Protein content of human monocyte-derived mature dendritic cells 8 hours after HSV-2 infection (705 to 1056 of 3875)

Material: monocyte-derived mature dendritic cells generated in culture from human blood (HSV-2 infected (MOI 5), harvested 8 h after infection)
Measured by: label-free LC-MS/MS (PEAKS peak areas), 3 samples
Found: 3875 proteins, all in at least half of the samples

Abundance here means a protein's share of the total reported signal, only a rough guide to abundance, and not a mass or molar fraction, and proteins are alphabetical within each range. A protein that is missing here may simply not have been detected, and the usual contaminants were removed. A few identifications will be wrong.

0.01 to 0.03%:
gene_name,protein_id,description,matched_species
AARS1,P49588,"Alanine--tRNA ligase, cytoplasmic",Homo sapiens
ABHD10,Q9NUJ1,"Palmitoyl-protein thioesterase ABHD10, mitochondrial",Homo sapiens
ABI1,A0A0A0MRT6,Abl interactor 1,Homo sapiens
ACAA1,P09110,"3-ketoacyl-CoA thiolase, peroxisomal",Homo sapiens
ACAT1,P24752,"Acetyl-CoA acetyltransferase, mitochondrial",Homo sapiens
ACP1,P24666,Low molecular weight phosphotyrosine protein phosphatase,Homo sapiens
ACSL1,E7EPM6,Long-chain-fatty-acid--CoA ligase 1,Homo sapiens
ACSL3,O95573,Fatty acid CoA ligase Acsl3,Homo sapiens
ACSL4,O60488,Long-chain-fatty-acid--CoA ligase 4,Homo sapiens
ACTBL2,Q562R1,Beta-actin-like protein 2,Homo sapiens
ACTN1,P12814,Alpha-actinin-1,Homo sapiens
AGFG1,P52594,Arf-GAP domain and FG repeat-containing protein 1,Homo sapiens
AGFG2,O95081,Arf-GAP domain and FG repeat-containing protein 2,Homo sapiens
AGPS,O00116,"Alkyldihydroxyacetonephosphate synthase, peroxisomal",Homo sapiens
AHSA1,O95433,Activator of 90 kDa heat shock protein ATPase homolog 1,Homo sapiens
AIMP2,Q13155,Aminoacyl tRNA synthase complex-interacting multifunctional protein 2,Homo sapiens
AIP,O00170,AH receptor-interacting protein,Homo sapiens
AKR7A2,O43488,Aflatoxin B1 aldehyde reductase member 2,Homo sapiens
ALDH9A1,P49189,4-trimethylaminobutyraldehyde dehydrogenase,Homo sapiens
ALG2,Q9H553,"Alpha-1,3/1,6-mannosyltransferase ALG2",Homo sapiens
AP1M1,Q9BXS5,AP-1 complex subunit mu-1,Homo sapiens
AP2A1,O95782,AP-2 complex subunit alpha-1,Homo sapiens
AP2A2,O94973,AP-2 complex subunit alpha-2,Homo sapiens
AP2B1,P63010,AP-2 complex subunit beta,Homo sapiens
AP2M1,E9PFW3,AP-2 complex subunit mu,Homo sapiens
APBB1IP,Q7Z5R6,Amyloid beta A4 precursor protein-binding family B member 1-interacting protein,Homo sapiens
APOBR,Q0VD83,Apolipoprotein B receptor,Homo sapiens
ARAP1,E7EU13,Arf-GAP with Rho-GAP domain ANK repeat and PH domain-containing protein 1,Homo sapiens
ARF5,P84085,ADP-ribosylation factor 5,Homo sapiens
ASMTL,O95671,Probable bifunctional dTTP/UTP pyrophosphatase/methyltransferase protein,Homo sapiens
ATIC,P31939,Bifunctional purine biosynthesis protein ATIC,Homo sapiens
ATP13A1,Q9HD20,Endoplasmic reticulum transmembrane helix translocase,Homo sapiens
ATP1B1,P05026,Sodium/potassium-transporting ATPase subunit beta-1,Homo sapiens
ATP1B3,P54709,Sodium/potassium-transporting ATPase subunit beta-3,Homo sapiens
ATP5J2-PTCD1,G3V325,ATP5J2-PTCD1 readthrough,Homo sapiens
ATP5MK,Q96IX5,"ATP synthase F(0) complex subunit k, mitochondrial",Homo sapiens
ATP5PF,P18859,"ATP synthase peripheral stalk subunit F6, mitochondrial",Homo sapiens
ATP6V1C1,P21283,V-type proton ATPase subunit C 1,Homo sapiens
ATP6V1D,Q9Y5K8,V-type proton ATPase subunit D,Homo sapiens
ATP6V1F,Q16864,V-type proton ATPase subunit F,Homo sapiens
ATRX,P46100,Transcriptional regulator ATRX,Homo sapiens
BAX,Q07812,Apoptosis regulator BAX,Homo sapiens
BTF3,P20290,Transcription factor BTF3,Homo sapiens
BZW1,Q7L1Q6,eIF5-mimic protein 2,Homo sapiens
CASP3,P42574,Caspase-3,Homo sapiens
CASP7,P55210,Caspase-7,Homo sapiens
CBX3,Q13185,Chromobox protein homolog 3,Homo sapiens
CCAR2,Q8N163,Cell cycle and apoptosis regulator protein 2,Homo sapiens
CCDC6,Q16204,Coiled-coil domain-containing protein 6,Homo sapiens
CD276,Q5ZPR3,CD276 antigen,Homo sapiens
CD81,A6NMH8,Tetraspanin,Homo sapiens
CDC42SE2,Q9NRR3,CDC42 small effector protein 2,Homo sapiens
CDV3,Q9UKY7,Protein CDV3 homolog,Homo sapiens
CELF2,A0A0J9YXJ0,CUGBP Elav-like family member 2,Homo sapiens
CKAP4,Q07065,Cytoskeleton-associated protein 4,Homo sapiens
CLINT1,Q14677,Clathrin interactor 1,Homo sapiens
CLTA,P09496,Clathrin light chain A,Homo sapiens
CMPK1,P30085,UMP-CMP kinase,Homo sapiens
CPPED1,Q9BRF8,Serine/threonine-protein phosphatase CPPED1,Homo sapiens
CPSF6,Q16630,Cleavage and polyadenylation specificity factor subunit 6,Homo sapiens
CPT1A,P50416,"Carnitine O-palmitoyltransferase 1, liver isoform",Homo sapiens
CPVL,Q9H3G5,Probable serine carboxypeptidase CPVL,Homo sapiens
CRYZ,Q08257,Quinone oxidoreductase,Homo sapiens
CSF2RA,P15509,Granulocyte-macrophage colony-stimulating factor receptor subunit alpha,Homo sapiens
CSK,P41240,Tyrosine-protein kinase CSK,Homo sapiens
CTSC,P53634,Dipeptidyl peptidase 1,Homo sapiens
CTSL,P07711,Procathepsin L,Homo sapiens
CYB5B,O43169,Cytochrome b5 type B,Homo sapiens
CYBB,P04839,NADPH oxidase 2,Homo sapiens
CYC1,P08574,"Cytochrome c1, heme protein, mitochondrial",Homo sapiens
CYCS,C9JFR7,Cytochrome c,Homo sapiens
CYFIP1,Q7L576,Cytoplasmic FMR1-interacting protein 1,Homo sapiens
DAZAP1,K7EQ55,DAZ-associated protein 1,Homo sapiens
DDB1,Q16531,DNA damage-binding protein 1,Homo sapiens
DDHD2,O94830,Triacylglycerol hydrolase DDHD2,Homo sapiens
DDX1,A0A087X2G1,ATP-dependent RNA helicase DDX1,Homo sapiens
DDX39B,Q13838,Spliceosome RNA helicase DDX39B,Homo sapiens
DDX5,J3KTA4,Probable ATP-dependent RNA helicase DDX5,Homo sapiens
DDX6,P26196,Probable ATP-dependent RNA helicase DDX6,Homo sapiens
DEK,P35659,Protein DEK,Homo sapiens
DHCR24,Q15392,Delta(24)-sterol reductase,Homo sapiens
DHX15,O43143,ATP-dependent RNA helicase DHX15,Homo sapiens
DIAPH1,A0A0G2JH68,Protein diaphanous homolog 1,Homo sapiens
DLAT,P10515,"Dihydrolipoyllysine-residue acetyltransferase component of pyruvate dehydrogenase complex, mitochondrial",Homo sapiens
DLST,P36957,"Dihydrolipoyllysine-residue succinyltransferase component of 2-oxoglutarate dehydrogenase complex, mitochondrial",Homo sapiens
DNAJA1,P31689,DnaJ homolog subfamily A member 1,Homo sapiens
DNAJB11,Q9UBS4,DnaJ homolog subfamily B member 11,Homo sapiens
DNPH1,H0Y8X4,2'-deoxynucleoside 5'-phosphate N-hydrolase 1,Homo sapiens
DOCK10,Q96BY6,Dedicator of cytokinesis protein 10,Homo sapiens
DSTN,P60981,Destrin,Homo sapiens
DYNLL1,P63167,"Dynein light chain 1, cytoplasmic",Homo sapiens
EEA1,Q15075,Early endosome antigen 1,Homo sapiens
EHD1,A0A024R571,EH domain-containing protein 1,Homo sapiens
EIF2S2,P20042,Eukaryotic translation initiation factor 2 subunit 2,Homo sapiens
EIF2S3,P41091,Eukaryotic translation initiation factor 2 subunit 3,Homo sapiens
EIF3A,Q14152,Eukaryotic translation initiation factor 3 subunit A,Homo sapiens
EIF3B,P55884,Eukaryotic translation initiation factor 3 subunit B,Homo sapiens
EIF3C,Q99613,Eukaryotic translation initiation factor 3 subunit C,Homo sapiens
EIF3D,O15371,Eukaryotic translation initiation factor 3 subunit D,Homo sapiens
EIF3E,P60228,Eukaryotic translation initiation factor 3 subunit E,Homo sapiens
EIF3F,O00303,Eukaryotic translation initiation factor 3 subunit F,Homo sapiens
EIF3J,O75822,Eukaryotic translation initiation factor 3 subunit J,Homo sapiens
EIF3L,Q9Y262,Eukaryotic translation initiation factor 3 subunit L,Homo sapiens
EIF3M,Q7L2H7,Eukaryotic translation initiation factor 3 subunit M,Homo sapiens
EIF4A3,P38919,Eukaryotic initiation factor 4A-III,Homo sapiens
EIF5,P55010,Eukaryotic translation initiation factor 5,Homo sapiens
ELAVL1,Q15717,ELAV-like protein 1,Homo sapiens
EML4,Q9HC35,Echinoderm microtubule-associated protein-like 4,Homo sapiens
EPB41L2,E9PHY5,Band 4.1-like protein 2,Homo sapiens
EPS15,P42566,Epidermal growth factor receptor substrate 15,Homo sapiens
ETF1,P62495,Eukaryotic peptide chain release factor subunit 1,Homo sapiens
EVI2B,P34910,Protein EVI2B,Homo sapiens
FABP3,S4R371,Fatty acid-binding protein heart,Homo sapiens
FKBP15,Q5T1M5,FK506-binding protein 15,Homo sapiens
FKBP3,Q00688,Peptidyl-prolyl cis-trans isomerase FKBP3,Homo sapiens
FKBP4,Q02790,Peptidyl-prolyl cis-trans isomerase FKBP4,Homo sapiens
FUBP1,Q96AE4,Far upstream element-binding protein 1,Homo sapiens
FUBP3,Q96I24,Far upstream element-binding protein 3,Homo sapiens
GABARAPL2,P60520,Gamma-aminobutyric acid receptor-associated protein-like 2,Homo sapiens
GART,P22102,Trifunctional purine biosynthetic protein adenosine-3,Homo sapiens
GCA,P28676,Grancalcin,Homo sapiens
GCN1,Q92616,Stalled ribosome sensor GCN1,Homo sapiens
GET3,O43681,ATPase GET3,Homo sapiens
GFM1,Q96RP9,"Elongation factor G, mitochondrial",Homo sapiens
GGCT,O75223,Gamma-glutamylcyclotransferase,Homo sapiens
GLO1,Q04760,Lactoylglutathione lyase,Homo sapiens
GLRX,P35754,Glutaredoxin-1,Homo sapiens
GMFG,O60234,Glia maturation factor gamma,Homo sapiens
GNAI3,P08754,Guanine nucleotide-binding protein G(i) subunit alpha-3,Homo sapiens
GNB4,Q9HAV0,Guanine nucleotide-binding protein subunit beta-4,Homo sapiens
GPD2,P43304,"Glycerol-3-phosphate dehydrogenase, mitochondrial",Homo sapiens
GRB2,P62993,Growth factor receptor-bound protein 2,Homo sapiens
GRHPR,Q9UBQ7,Glyoxylate reductase/hydroxypyruvate reductase,Homo sapiens
GYG1,P46976,Glycogenin-1,Homo sapiens
H3BN98,H3BN98,40S ribosomal protein S15a,Homo sapiens
HADH,Q16836,"Hydroxyacyl-coenzyme A dehydrogenase, mitochondrial",Homo sapiens
HARS1,P12081,"Histidine--tRNA ligase, cytoplasmic",Homo sapiens
HLA-DMB,P28068,"HLA class II histocompatibility antigen, DM beta chain",Homo sapiens
HNRNPH2,P55795,Heterogeneous nuclear ribonucleoprotein H2,Homo sapiens
HNRNPH3,P31942,Heterogeneous nuclear ribonucleoprotein H3,Homo sapiens
HNRNPL,P14866,Heterogeneous nuclear ribonucleoprotein L,Homo sapiens
HPCAL1,P37235,Hippocalcin-like protein 1,Homo sapiens
HPRT1,P00492,Hypoxanthine-guanine phosphoribosyltransferase,Homo sapiens
HSD11B1,P28845,11-beta-hydroxysteroid dehydrogenase 1,Homo sapiens
HTATIP2,E9PI87,Oxidoreductase HTATIP2,Homo sapiens
HUWE1,Q7Z6Z7,E3 ubiquitin-protein ligase HUWE1,Homo sapiens
IAH1,Q2TAA2,Isoamyl acetate-hydrolyzing esterase 1 homolog,Homo sapiens
IARS,J3KR24,Isoleucine--tRNA ligase cytoplasmic,Homo sapiens
IDH3A,P50213,"Isocitrate dehydrogenase [NAD] subunit alpha, mitochondrial",Homo sapiens
IDH3G,P51553,"Isocitrate dehydrogenase [NAD] subunit gamma, mitochondrial",Homo sapiens
IL16,Q14005,Pro-interleukin-16,Homo sapiens
IMPA1,P29218,Inositol monophosphatase 1,Homo sapiens
IMPDH1,C9J381,Inosine-5'-monophosphate dehydrogenase,Homo sapiens
IMPDH2,P12268,Inosine-5'-monophosphate dehydrogenase 2,Homo sapiens
IPO7,O95373,Importin-7,Homo sapiens
IST1,P53990,IST1 homolog,Homo sapiens
ITGB1,P05556,Integrin beta-1,Homo sapiens
ITGB2,P05107,Integrin beta-2,Homo sapiens
KHDRBS1,Q07666,"KH domain-containing, RNA-binding, signal transduction-associated protein 1",Homo sapiens
KPNA4,O00629,Importin subunit alpha-3,Homo sapiens
KTN1,Q86UP2,Kinectin,Homo sapiens
LAMP2,P13473,Lysosome-associated membrane glycoprotein 2,Homo sapiens
LAMTOR5,E9PLX3,Ragulator complex protein LAMTOR5,Homo sapiens
LONP1,P36776,"Lon protease homolog, mitochondrial",Homo sapiens
LPCAT2,Q7L5N7,Lysophosphatidylcholine acyltransferase 2,Homo sapiens
LRSAM1,Q6UWE0,E3 ubiquitin-protein ligase LRSAM1,Homo sapiens
LYPLA1,O75608,Acyl-protein thioesterase 1,Homo sapiens
LYPLA2,O95372,Acyl-protein thioesterase 2,Homo sapiens
MARS1,P56192,"Methionine--tRNA ligase, cytoplasmic",Homo sapiens
MAT2B,Q9NZL9,Methionine adenosyltransferase 2 subunit beta,Homo sapiens
MATR3,P43243,Matrin-3,Homo sapiens
MCP,P06491,Major capsid protein,Human herpesvirus 1
MESD,Q14696,LRP chaperone MESD,Homo sapiens
MICAL1,Q8TDZ2,[F-actin]-monooxygenase MICAL1,Homo sapiens
MINK1,Q8N4C8,Misshapen-like kinase 1,Homo sapiens
MMUT,P22033,"Methylmalonyl-CoA mutase, mitochondrial",Homo sapiens
MOB1A,Q9H8S9,MOB kinase activator 1A,Homo sapiens
MOB3A,Q96BX8,MOB kinase activator 3A,Homo sapiens
MTAP,B4DUC8,S-methyl-5'-thioadenosine phosphorylase,Homo sapiens
MTDH,Q86UE4,Protein LYRIC,Homo sapiens
MVD,P53602,Diphosphomevalonate decarboxylase,Homo sapiens
MYO18A,A0A0D9SFK2,Unconventional myosin-XVIIIa,Homo sapiens
NCF2,P19878,Neutrophil cytosol factor 2,Homo sapiens
NCKAP1L,P55160,Nck-associated protein 1-like,Homo sapiens
NDRG1,Q92597,Protein NDRG1,Homo sapiens
NDUFA10,E7ESZ7,NADH dehydrogenase [ubiquinone] 1 alpha subcomplex subunit 10 mitochondrial,Homo sapiens
NIT2,Q9NQR4,Omega-amidase NIT2,Homo sapiens
NNT,Q13423,"NAD(P) transhydrogenase, mitochondrial",Homo sapiens
NOP56,O00567,Nucleolar protein 56,Homo sapiens
NSFL1C,Q9UNZ2,NSFL1 cofactor p47,Homo sapiens
NSUN2,Q08J23,RNA cytosine C(5)-methyltransferase NSUN2,Homo sapiens
NT5C2,P49902,Cytosolic purine 5'-nucleotidase,Homo sapiens
NUCB1,Q02818,Nucleobindin-1,Homo sapiens
NUDC,Q9Y266,Nuclear migration protein nudC,Homo sapiens
NUDT5,A6NFX8,ADP-sugar pyrophosphatase,Homo sapiens
OXSR1,O95747,Serine/threonine-protein kinase OSR1,Homo sapiens
PABPN1,Q86U42,Polyadenylate-binding protein 2,Homo sapiens
PADI2,Q9Y2J8,Protein-arginine deiminase type-2,Homo sapiens
PAICS,P22234,Bifunctional phosphoribosylaminoimidazole carboxylase/phosphoribosylaminoimidazole succinocarboxamide synthetase,Homo sapiens
PC,P11498,"Pyruvate carboxylase, mitochondrial",Homo sapiens
PCK2,Q16822,"Phosphoenolpyruvate carboxykinase [GTP], mitochondrial",Homo sapiens
PDHA1,P08559,"Pyruvate dehydrogenase E1 component subunit alpha, somatic form, mitochondrial",Homo sapiens
PEPD,P12955,Xaa-Pro dipeptidase,Homo sapiens
PHB1,P35232,Prohibitin 1,Homo sapiens
PHB2,J3KPX7,Prohibitin-2,Homo sapiens
PICALM,Q13492,Phosphatidylinositol-binding clathrin assembly protein,Homo sapiens
PIK3R4,Q99570,Phosphoinositide 3-kinase regulatory subunit 4,Homo sapiens
PIP4K2A,P48426,Phosphatidylinositol 5-phosphate 4-kinase type-2 alpha,Homo sapiens
PLBD1,Q6P4A8,Phospholipase B-like 1,Homo sapiens
PLEKHO2,Q8TD55,Pleckstrin homology domain-containing family O member 2,Homo sapiens
PLP2,Q04941,Proteolipid protein 2,Homo sapiens
PLXNB2,O15031,Plexin-B2,Homo sapiens
PPM1F,P49593,Protein phosphatase 1F,Homo sapiens
PPP1R14A,Q96A00,Protein phosphatase 1 regulatory subunit 14A,Homo sapiens
PPP1R18,A0A0G2JHC2,Phostensin,Homo sapiens
PRCP,P42785,Lysosomal Pro-X carboxypeptidase,Homo sapiens
PRDX2,P32119,Peroxiredoxin-2,Homo sapiens
PRKAR1A,P10644,cAMP-dependent protein kinase type I-alpha regulatory subunit,Homo sapiens
PRKCD,Q05655,Protein kinase C delta type,Homo sapiens
PRPF19,Q9UMS4,Pre-mRNA-processing factor 19,Homo sapiens
PSD3,Q9NYI0,PH and SEC7 domain-containing protein 3,Homo sapiens
PSMB10,P40306,Proteasome subunit beta type-10,Homo sapiens
PSMB6,P28072,Proteasome subunit beta type-6,Homo sapiens
PSMB9,P28065,Proteasome subunit beta type-9,Homo sapiens
PSMC1,P62191,26S proteasome regulatory subunit 4,Homo sapiens
PSMC3,E9PM69,26S protease regulatory subunit 6A,Homo sapiens
PSMC5,P62195,26S proteasome regulatory subunit 8,Homo sapiens
PSMC6,A0A087X2I1,26S protease regulatory subunit 10B,Homo sapiens
PSMD1,Q99460,26S proteasome non-ATPase regulatory subunit 1,Homo sapiens
PSMD11,O00231,26S proteasome non-ATPase regulatory subunit 11,Homo sapiens
PSMD12,O00232,26S proteasome non-ATPase regulatory subunit 12,Homo sapiens
PSMD13,Q9UNM6,26S proteasome non-ATPase regulatory subunit 13,Homo sapiens
PSMD3,O43242,26S proteasome non-ATPase regulatory subunit 3,Homo sapiens
PSMD6,Q15008,26S proteasome non-ATPase regulatory subunit 6,Homo sapiens
PSMD9,J3KN29,26S proteasome non-ATPase regulatory subunit 9,Homo sapiens
PTGS1,P23219,Prostaglandin G/H synthase 1,Homo sapiens
PTPA,Q15257,Serine/threonine-protein phosphatase 2A activator,Homo sapiens
RAB10,P61026,Ras-related protein Rab-10,Homo sapiens
RAB18,Q9NP72,Ras-related protein Rab-18,Homo sapiens
RAB1B,Q9H0U4,Ras-related protein Rab-1B,Homo sapiens
RAB21,Q9UL25,Ras-related protein Rab-21,Homo sapiens
RAB3GAP1,Q15042,Rab3 GTPase-activating protein catalytic subunit,Homo sapiens
RAB5B,P61020,Ras-related protein Rab-5B,Homo sapiens
RAB6A,P20340,Ras-related protein Rab-6A,Homo sapiens
RAB9A,P51151,Ras-related protein Rab-9A,Homo sapiens
RANGAP1,P46060,Ran GTPase-activating protein 1,Homo sapiens
RAP2B,P61225,Ras-related protein Rap-2b,Homo sapiens
RARS1,P54136,"Arginine--tRNA ligase, cytoplasmic",Homo sapiens
RASSF2,P50749,Ras association domain-containing protein 2,Homo sapiens
RBBP4,Q09028,Histone-binding protein RBBP4,Homo sapiens
RBM14,Q96PK6,RNA-binding protein 14,Homo sapiens
RBM8A,Q9Y5S9,RNA-binding protein 8A,Homo sapiens
RO60,P10155,RNA-binding protein RO60,Homo sapiens
RPL15,E7EQV9,Ribosomal protein L15,Homo sapiens
RPL19,J3QR09,Ribosomal protein L19,Homo sapiens
RPL21,P46778,Large ribosomal subunit protein eL21,Homo sapiens
RPL35A,P18077,Large ribosomal subunit protein eL33,Homo sapiens
RPS15A,P62244,Small ribosomal subunit protein uS8,Homo sapiens
RPS17,P08708,Small ribosomal subunit protein eS17,Homo sapiens
RPS19,P39019,Small ribosomal subunit protein eS19,Homo sapiens
RPS23,P62266,Small ribosomal subunit protein uS12,Homo sapiens
RPS27,P42677,Small ribosomal subunit protein eS27,Homo sapiens
RPS29,P62273,Small ribosomal subunit protein uS14,Homo sapiens
RPS6,P62753,Small ribosomal subunit protein eS6,Homo sapiens
RRBP1,A0A087WVV2,Ribosome-binding protein 1,Homo sapiens
RTCB,Q9Y3I0,RNA-splicing ligase RtcB homolog,Homo sapiens
RUFY1,Q96T51,RUN and FYVE domain-containing protein 1,Homo sapiens
SAR1A,Q9NR31,Small COPII coat GTPase SAR1A,Homo sapiens
SARS1,P49591,"Serine--tRNA ligase, cytoplasmic",Homo sapiens
SASH3,O75995,SAM and SH3 domain-containing protein 3,Homo sapiens
SCAMP2,O15127,Secretory carrier-associated membrane protein 2,Homo sapiens
SCAMP3,O14828,Secretory carrier-associated membrane protein 3,Homo sapiens
SCFD1,Q8WVM8,Sec1 family domain-containing protein 1,Homo sapiens
SEC13,A0A0C4DFR6,Protein SEC13 homolog,Homo sapiens
SEC31A,D6REX3,Protein transport protein Sec31A,Homo sapiens
SEC61A1,B4DR61,Protein transport protein Sec61 subunit alpha isoform 1,Homo sapiens
SEPT11,D6RGI3,Septin 11 isoform CRA_b,Homo sapiens
SERPINB2,P05120,Plasminogen activator inhibitor 2,Homo sapiens
SF3B1,O75533,Splicing factor 3B subunit 1,Homo sapiens
SF3B2,Q13435,Splicing factor 3B subunit 2,Homo sapiens
SFXN3,A0A1P0AYU5,Sideroflexin-3,Homo sapiens
SGPL1,O95470,Sphingosine-1-phosphate lyase 1,Homo sapiens
SH3BP1,Q9Y3L3,SH3 domain-binding protein 1,Homo sapiens
SHTN1,A0MZ66,Shootin-1,Homo sapiens
SKP1,P63208,S-phase kinase-associated protein 1,Homo sapiens
SLC16A3,O15427,Monocarboxylate transporter 4,Homo sapiens
SLC25A1,P53007,"Tricarboxylate transport protein, mitochondrial",Homo sapiens
SLC25A11,Q02978,Mitochondrial 2-oxoglutarate/malate carrier protein,Homo sapiens
SLC25A20,O43772,Mitochondrial carnitine/acylcarnitine carrier protein,Homo sapiens
SLC3A2,F5GZS6,4F2 cell-surface antigen heavy chain,Homo sapiens
SNRNP70,P08621,U1 small nuclear ribonucleoprotein 70 kDa,Homo sapiens
SNRPC,A0A0A0MRR7,U1 small nuclear ribonucleoprotein C,Homo sapiens
SNRPD1,P62314,Small nuclear ribonucleoprotein Sm D1,Homo sapiens
SNRPF,P62306,Small nuclear ribonucleoprotein F,Homo sapiens
SNX3,O60493,Sorting nexin-3,Homo sapiens
SNX5,Q9Y5X3,Sorting nexin-5,Homo sapiens
SNX6,A0A0A0MRI2,Sorting nexin,Homo sapiens
SOAT1,P35610,Sterol O-acyltransferase 1,Homo sapiens
SOD1,P00441,Superoxide dismutase [Cu-Zn],Homo sapiens
SPCS2,Q15005,Signal peptidase complex subunit 2,Homo sapiens
SPCS3,P61009,Signal peptidase complex subunit 3,Homo sapiens
SPG21,Q9NZD8,Maspardin,Homo sapiens
SPN,P16150,Leukosialin,Homo sapiens
SRP14,P37108,Signal recognition particle 14 kDa protein,Homo sapiens
SRP9,P49458,Signal recognition particle 9 kDa protein,Homo sapiens
SSR4,P51571,Translocon-associated protein subunit delta,Homo sapiens
STAT5A,P42229,Signal transducer and activator of transcription 5A,Homo sapiens
STRAP,Q9Y3F4,Serine-threonine kinase receptor-associated protein,Homo sapiens
STT3B,Q8TCJ2,Dolichyl-diphosphooligosaccharide--protein glycosyltransferase subunit STT3B,Homo sapiens
STX12,Q86Y82,Syntaxin-12,Homo sapiens
SUCLG1,P53597,"Succinate--CoA ligase [ADP/GDP-forming] subunit alpha, mitochondrial",Homo sapiens
SUGT1,Q9Y2Z0,Protein SGT1 homolog,Homo sapiens
SWAP70,Q9UH65,Switch-associated protein 70,Homo sapiens
SYK,P43405,Tyrosine-protein kinase SYK,Homo sapiens
SYNCRIP,O60506,Heterogeneous nuclear ribonucleoprotein Q,Homo sapiens
TARDBP,A0A087WX29,TAR DNA-binding protein 43,Homo sapiens
TBCB,Q99426,Tubulin-folding cofactor B,Homo sapiens
TFG,Q92734,Protein TFG,Homo sapiens
THEMIS2,Q5TEJ8,Protein THEMIS2,Homo sapiens
TM9SF2,Q99805,Transmembrane 9 superfamily member 2,Homo sapiens
TMED2,Q15363,Transmembrane emp24 domain-containing protein 2,Homo sapiens
TMED7,Q9Y3B3,Transmembrane emp24 domain-containing protein 7,Homo sapiens
TMED9,Q9BVK6,Transmembrane emp24 domain-containing protein 9,Homo sapiens
TMEM33,P57088,Transmembrane protein 33,Homo sapiens
TMOD3,Q9NYL9,Tropomodulin-3,Homo sapiens
TNFAIP2,Q03169,Tumor necrosis factor alpha-induced protein 2,Homo sapiens
TNPO1,Q92973,Transportin-1,Homo sapiens
TOM1,O60784,Target of Myb1 membrane trafficking protein,Homo sapiens
TOR1AIP1,Q5JTV8,Torsin-1A-interacting protein 1,Homo sapiens
TPD52L2,O43399,Tumor protein D54,Homo sapiens
TPP2,P29144,Tripeptidyl-peptidase 2,Homo sapiens
TRA2B,P62995,Transformer-2 protein homolog beta,Homo sapiens
TRPV2,Q9Y5S1,Transient receptor potential cation channel subfamily V member 2,Homo sapiens
TSN,E9PGT1,Translin,Homo sapiens
TUBB2A,Q13885,Tubulin beta-2A chain,Homo sapiens
TXN2,Q99757,"Thioredoxin, mitochondrial",Homo sapiens
TXNL1,K7ER96,Thioredoxin-like protein 1,Homo sapiens
U2AF2,P26368,Splicing factor U2AF 65 kDa subunit,Homo sapiens
UBAP2L,Q14157,Ubiquitin-associated protein 2-like,Homo sapiens
UL2,P10186,Uracil-DNA glycosylase,Human herpesvirus 1
UL26,P10210,Capsid scaffolding protein,Human herpesvirus 1
UL47,P10231,Tegument protein UL47,Human herpesvirus 1
UPP1,Q16831,Uridine phosphorylase 1,Homo sapiens
UQCRB,P14927,Cytochrome b-c1 complex subunit 7,Homo sapiens
USP5,P45974,Ubiquitin carboxyl-terminal hydrolase 5,Homo sapiens
VARS,A0A140T936,Valine--tRNA ligase,Homo sapiens
VPS4B,O75351,Vacuolar protein sorting-associated protein 4B,Homo sapiens
WASF2,Q9Y6W5,Actin-binding protein WASF2,Homo sapiens
WASHC5,Q12768,WASH complex subunit 5,Homo sapiens
XPNPEP1,Q9NQW7,Xaa-Pro aminopeptidase 1,Homo sapiens
XPO1,O14980,Exportin-1,Homo sapiens
YARS1,P54577,"Tyrosine--tRNA ligase, cytoplasmic",Homo sapiens